**Lipid changes in mouse bone marrow-derived macrophages after 48 h of TLR9 stimulation [1-213 of 427]**

Bone marrow-derived macrophages from wild-type mice were stimulated for 48 h with a TLR9 ligand or left untreated, and their lipids were quantified by shotgun lipidomics. TLR9 recognises unmethylated CpG DNA in endosomes and signals through MyD88.

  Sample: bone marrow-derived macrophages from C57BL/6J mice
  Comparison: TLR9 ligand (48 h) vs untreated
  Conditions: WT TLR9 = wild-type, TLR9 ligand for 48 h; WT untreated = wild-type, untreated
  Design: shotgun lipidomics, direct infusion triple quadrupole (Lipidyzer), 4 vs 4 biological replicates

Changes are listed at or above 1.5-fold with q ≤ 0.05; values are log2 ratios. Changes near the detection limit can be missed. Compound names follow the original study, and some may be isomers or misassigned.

Of 566 compounds compared, 409 were higher and 18 lower in “WT TLR9” than in “WT untreated”.

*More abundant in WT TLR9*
  TG 14:0_33:1  +5.6, 4/4 agree, q=5e-13
  TG 16:0_31:1  +5.4, 4/4 agree, q=4e-13
  TG 16:0_31:0  +5.3, 4/4 agree, q=1e-13
  TG 18:1_31:0  +5.0, 4/4 agree, q=3e-14
  TG 16:0_33:1  +5.0, 4/4 agree, q=3e-14
  TG 18:1_31:1  +4.8, 4/4 agree, q=2e-13
  TG 16:0_33:2  +4.7, 4/4 agree, q=1e-13
  TG 14:0_35:1  +4.6, 4/4 agree, q=2e-12
  TG 15:0_32:0  +4.4, 4/4 agree, q=7e-12
  TG 18:0_31:0  +4.4, 4/4 agree, q=2e-13
  TG 15:0_34:1  +4.3, 4/4 agree, q=8e-14
  TG 16:1_31:0  +4.3, 4/4 agree, q=3e-12
  TG 16:0_33:0  +4.2, 4/4 agree, q=8e-14
  TG 14:0_32:1  +4.1, 4/4 agree, q=1e-11
  TG 18:1_33:1  +4.1, 4/4 agree, q=5e-14
  TG 20:5_36:2  +4.1, 4/4 agree, q=1e-11
  TG 16:1_33:1  +4.1, 4/4 agree, q=2e-12
  TG 14:0_32:0  +4.0, 4/4 agree, q=4e-13
  TG 18:0_33:1  +3.9, 4/4 agree, q=2e-13
  TG 15:0_34:0  +3.9, 4/4 agree, q=4e-12
  TG 16:0_30:0  +3.9, 4/4 agree, q=9e-13
  TG 18:1_33:0  +3.9, 4/4 agree, q=1e-13
  TG 14:0_34:1  +3.8, 4/4 agree, q=2e-12
  TG 22:6_33:1  +3.7, 4/4 agree, q=6e-12
  TG 16:0_35:1  +3.7, 4/4 agree, q=1e-13
  TG 18:1_30:1  +3.7, 4/4 agree, q=3e-12
  TG 20:1_30:0  +3.7, 4/4 agree, q=7e-11
  TG 18:1_30:0  +3.7, 4/4 agree, q=8e-13
  TG 14:0_34:2  +3.7, 4/4 agree, q=2e-12
  TG 22:4_36:2  +3.6, 4/4 agree, q=1e-12
  TG 16:1_33:0  +3.6, 4/4 agree, q=7e-13
  TG 16:0_30:1  +3.6, 4/4 agree, q=2e-12
  TG 16:0_35:2  +3.6, 4/4 agree, q=8e-14
  TG 15:0_36:1  +3.6, 4/4 agree, q=7e-13
  TG 16:1_30:0  +3.6, 4/4 agree, q=5e-11
  TG 16:0_32:1  +3.5, 4/4 agree, q=7e-13
  TG 15:0_36:2  +3.4, 4/4 agree, q=6e-12
  TG 16:1_35:2  +3.4, 4/4 agree, q=6e-12
  TG 15:0_34:2  +3.3, 4/4 agree, q=5e-10
  TG 18:0_33:0  +3.3, 4/4 agree, q=7e-13
  TG 16:0_32:2  +3.3, 4/4 agree, q=1e-11
  TG 14:0_36:2  +3.3, 4/4 agree, q=7e-13
  TG 16:1_32:1  +3.3, 4/4 agree, q=2e-12
  TG 16:0_40:8  +3.3, 4/4 agree, q=4e-09
  TG 16:0_36:7  +3.3, 4/4 agree, q=2e-12
  TG 17:0_32:1  +3.3, 4/4 agree, q=2e-12
  TG 20:1_32:1  +3.2, 4/4 agree, q=2e-12
  TG 16:0_35:0  +3.2, 4/4 agree, q=7e-13
  TG 18:1_32:1  +3.2, 4/4 agree, q=7e-13
  TG 14:0_34:0  +3.2, 4/4 agree, q=3e-12
  TG 14:0_38:2  +3.1, 4/4 agree, q=2e-11
  PE 18:0/14:1  +3.1, 4/4 agree, q=3e-11
  PC 16:0/14:1  +3.1, 4/4 agree, q=2e-12
  TG 17:0_32:0  +3.1, 4/4 agree, q=1e-11
  TG 14:0_36:1  +3.1, 4/4 agree, q=2e-12
  TG 18:0_30:0  +3.1, 4/4 agree, q=8e-12
  TG 16:0_37:2  +3.0, 4/4 agree, q=5e-13
  TG 16:0_32:0  +3.0, 4/4 agree, q=4e-12
  TG 16:1_32:0  +3.0, 4/4 agree, q=9e-12
  TG 16:0_37:1  +3.0, 4/4 agree, q=9e-12
  TG 18:0_30:1  +3.0, 4/4 agree, q=5e-09
  TG 18:1_35:0  +3.0, 4/4 agree, q=2e-12
  TG 16:1_35:1  +2.9, 4/4 agree, q=5e-12
  TG 16:0_34:2  +2.9, 4/4 agree, q=1e-12
  PE 16:0/16:1  +2.9, 4/4 agree, q=7e-13
  TG 20:0_32:1  +2.8, 4/4 agree, q=2e-08
  TG 16:0_34:1  +2.8, 4/4 agree, q=1e-12
  TG 18:1_32:2  +2.8, 4/4 agree, q=2e-11
  TG 17:0_34:1  +2.8, 4/4 agree, q=3e-12
  TG 16:1_34:1  +2.8, 4/4 agree, q=1e-12
  TG 18:1_32:0  +2.8, 4/4 agree, q=1e-12
  PE O-16:0/16:1  +2.8, 4/4 agree, q=3e-13
  TG 16:0_37:0  +2.8, 4/4 agree, q=5e-12
  TG 16:1_34:2  +2.8, 4/4 agree, q=2e-12
  TG 20:1_32:0  +2.8, 4/4 agree, q=3e-12
  TG 16:0_40:2  +2.8, 4/4 agree, q=3e-11
  PC 18:1/14:1  +2.7, 4/4 agree, q=5e-12
  TG 18:1_35:1  +2.7, 4/4 agree, q=2e-12
  TG 16:0_40:1  +2.7, 4/4 agree, q=2e-10
  PC 14:0/14:0  +2.7, 4/4 agree, q=2e-12
  DG 14:0_16:0  +2.7, 4/4 agree, q=1e-11
  TG 16:0_36:2  +2.7, 4/4 agree, q=1e-12
  TG 18:1_40:1  +2.7, 4/4 agree, q=2e-09
  PE P-16:0/16:1  +2.7, 4/4 agree, q=5e-13
  TG 18:0_32:1  +2.6, 4/4 agree, q=8e-12
  TG 20:1_34:2  +2.6, 4/4 agree, q=3e-11
  TG 18:1_34:2  +2.6, 4/4 agree, q=2e-12
  TG 18:1_34:1  +2.6, 4/4 agree, q=1e-12
  TG 18:1_37:1  +2.6, 4/4 agree, q=3e-11
  TG 17:0_34:0  +2.6, 4/4 agree, q=2e-11
  TG 20:0_32:0  +2.6, 4/4 agree, q=4e-10
  TG 20:1_34:1  +2.5, 4/4 agree, q=5e-12
  TG 18:0_35:1  +2.5, 4/4 agree, q=6e-12
  TG 18:1_37:0  +2.5, 4/4 agree, q=2e-09
  TG 16:1_36:2  +2.5, 4/4 agree, q=2e-12
  TG 16:0_38:2  +2.5, 4/4 agree, q=2e-12
  Hex2Cer 16:0  +2.5, 4/4 agree, q=3e-12
  TG 16:1_36:7  +2.4, 4/4 agree, q=7e-09
  TG 17:0_36:2  +2.4, 4/4 agree, q=2e-10
  CE 14:0  +2.4, 4/4 agree, q=8e-11
  PE O-16:0/16:0  +2.4, 4/4 agree, q=1e-11
  TG 18:1_40:2  +2.4, 4/4 agree, q=3e-11
  TG 17:0_34:2  +2.4, 4/4 agree, q=6e-09
  PE 18:0/16:1  +2.4, 4/4 agree, q=9e-12
  TG 14:0_36:0  +2.4, 4/4 agree, q=4e-11
  HexCer 18:1;O2/16:0  +2.4, 4/4 agree, q=1e-12
  DG 16:1_16:1  +2.4, 4/4 agree, q=2e-11
  TG 20:0_34:1  +2.4, 4/4 agree, q=2e-10
  TG 18:1_38:7  +2.3, 4/4 agree, q=1e-09
  TG 18:1_36:2  +2.3, 4/4 agree, q=1e-12
  TG 18:0_32:2  +2.3, 4/4 agree, q=1e-10
  PE 17:0/16:1  +2.3, 4/4 agree, q=2e-10
  TG 16:0_38:1  +2.3, 4/4 agree, q=8e-12
  DG 14:0_16:1  +2.3, 4/4 agree, q=2e-09
  TG 16:0_38:0  +2.2, 4/4 agree, q=3e-11
  DG 16:0_16:1  +2.2, 4/4 agree, q=4e-12
  DG 16:0_16:0  +2.2, 4/4 agree, q=2e-11
  TG 18:1_37:2  +2.2, 4/4 agree, q=7e-12
  TG 16:1_34:0  +2.2, 4/4 agree, q=3e-11
  DG 16:1_18:1  +2.2, 4/4 agree, q=3e-12
  TG 16:1_38:2  +2.2, 4/4 agree, q=1e-10
  TG 16:0_36:1  +2.2, 4/4 agree, q=6e-12
  DG 16:1_18:0  +2.2, 4/4 agree, q=1e-10
  PE O-18:0/16:1  +2.2, 4/4 agree, q=2e-11
  TG 16:0_34:0  +2.2, 4/4 agree, q=2e-11
  TG 17:0_30:0  +2.2, 4/4 agree, q=5e-10
  PE 14:0/18:1  +2.2, 4/4 agree, q=8e-12
  TG 16:0_37:3  +2.2, 4/4 agree, q=2e-09
  TG 18:0_34:2  +2.2, 4/4 agree, q=4e-11
  TG 22:6_32:0  +2.2, 4/4 agree, q=6e-10
  TG 20:1_36:2  +2.1, 4/4 agree, q=6e-11
  DG 14:0_18:1  +2.1, 4/4 agree, q=2e-11
  TG 16:0_34:3  +2.1, 4/4 agree, q=1e-08
  TG 16:1_36:1  +2.1, 4/4 agree, q=3e-11
  PE P-14:0/18:1  +2.1, 4/4 agree, q=6e-12
  PC 14:0/16:1  +2.1, 4/4 agree, q=1e-12
  HexCer with a 26:1 acyl chain  +2.1, 4/4 agree, q=2e-10
  HexCer with a 26:0 acyl chain  +2.1, 4/4 agree, q=7e-08
  TG 16:0_40:7  +2.1, 4/4 agree, q=9e-10
  PC 18:0/16:1  +2.1, 4/4 agree, q=9e-13
  TG 18:1_38:2  +2.1, 4/4 agree, q=6e-12
  TG 18:0_32:0  +2.1, 4/4 agree, q=4e-11
  TG 18:1_38:0  +2.1, 4/4 agree, q=9e-11
  TG 17:0_36:1  +2.1, 4/4 agree, q=3e-10
  TG 18:1_36:1  +2.0, 4/4 agree, q=5e-12
  TG 22:5_32:0  +2.0, 4/4 agree, q=8e-10
  TG 18:1_34:0  +2.0, 4/4 agree, q=2e-11
  TG 20:1_36:1  +2.0, 4/4 agree, q=3e-11
  PE P-18:1/16:1  +2.0, 4/4 agree, q=2e-11
  TG 20:1_34:0  +2.0, 4/4 agree, q=1e-10
  HexCer with a 24:1 acyl chain  +2.0, 4/4 agree, q=2e-12
  PE 18:1/16:1  +2.0, 4/4 agree, q=8e-12
  PC 16:0/16:1  +2.0, 4/4 agree, q=1e-12
  TG 16:0_36:4  +2.0, 4/4 agree, q=3e-07
  TG 20:0_36:2  +2.0, 4/4 agree, q=6e-10
  TG 18:0_34:1  +2.0, 4/4 agree, q=3e-11
  PC 20:0/16:1  +1.9, 4/4 agree, q=1e-09
  TG 20:2_32:1  +1.9, 4/4 agree, q=7e-08
  TG 20:4_32:0  +1.9, 4/4 agree, q=1e-09
  TG 16:0_38:6  +1.9, 4/4 agree, q=9e-09
  PE 16:0/18:2  +1.9, 4/4 agree, q=3e-11
  PC 14:0/18:1  +1.9, 4/4 agree, q=2e-12
  TG 18:2_32:0  +1.9, 4/4 agree, q=4e-10
  PE O-16:0/18:0  +1.9, 4/4 agree, q=7e-09
  TG 16:0_36:3  +1.9, 4/4 agree, q=8e-10
  TG 18:1_37:4  +1.9, 4/4 agree, q=1e-09
  PE 16:0/17:0  +1.9, 4/4 agree, q=1e-08
  PC 15:0/16:1  +1.8, 4/4 agree, q=3e-09
  PC 17:0/16:1  +1.8, 4/4 agree, q=3e-09
  PE O-16:0/18:1  +1.8, 4/4 agree, q=3e-11
  HexCer with a 22:1 acyl chain  +1.8, 4/4 agree, q=2e-11
  DG 16:0_18:1  +1.8, 4/4 agree, q=4e-12
  Hex2Cer 24:1  +1.8, 4/4 agree, q=3e-09
  TG 18:1_40:7  +1.8, 4/4 agree, q=3e-08
  TG 18:0_36:2  +1.8, 4/4 agree, q=4e-11

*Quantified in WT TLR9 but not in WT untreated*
  PC 18:0/14:1  4/4 replicates
  PE 16:0/15:0  4/4 replicates
  TG 14:0_31:0  4/4 replicates
  TG 16:0_29:0  4/4 replicates
  TG 18:1_29:0  4/4 replicates
  PE 16:0/14:1  4/4 replicates
  TG 15:0_32:1  4/4 replicates
  PE P-18:0/14:1  4/4 replicates
  DG 14:0_14:0  4/4 replicates
  TG 18:1_34:6  4/4 replicates
  PE 14:0/20:1  4/4 replicates
  PE 14:0/18:2  4/4 replicates
  TG 18:1_28:0  4/4 replicates
  TG 16:0_39:1  4/4 replicates
  TG 15:0_30:0  4/4 replicates
  HexCer 18:1;O2/14:0  4/4 replicates
  TG 16:0_28:0  4/4 replicates
  TG 16:1_31:1  4/4 replicates
  TG 18:1_39:1  4/4 replicates
  TG 18:2_33:1  4/4 replicates

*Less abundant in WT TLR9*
  LPC 20:4  -1.5, 2/2 agree, q=8e-08
  CE 22:4  -1.4, 3/3 agree, q=2e-06
  LPC 18:2  -1.1, 4/4 agree, q=1e-06
  CE 20:3  -1.0, 4/4 agree, q=2e-05
  CE 22:5  -0.9, 4/4 agree, q=4e-06
  PC 18:0/20:4  -0.9, 4/4 agree, q=4e-09
  PC 18:1/20:3  -0.8, 4/4 agree, q=2e-08
  PC 18:0/20:3  -0.8, 4/4 agree, q=3e-07
  PC 18:2/20:4  -0.8, 4/4 agree, q=2e-05
  PC 18:2/18:2  -0.7, 4/4 agree, q=5e-06
  PE P-18:0/22:2  -0.6, 4/4 agree, q=4e-06

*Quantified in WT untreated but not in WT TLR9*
  PC 18:0/20:5  4/4 replicates
  PC 18:2/20:3  4/4 replicates
  LPC 20:3  4/4 replicates
  PE 18:2/20:2  4/4 replicates
  Cer 18:0;O2/18:1  4/4 replicates
  LPC 20:2  4/4 replicates
  PE O-18:0/22:2  4/4 replicates

Increases are mostly triacylglycerols, many with saturated or odd-numbered chains. Arachidonate-containing lysophosphatidylcholine and phosphatidylcholines, together with several polyunsaturated cholesteryl esters, decrease.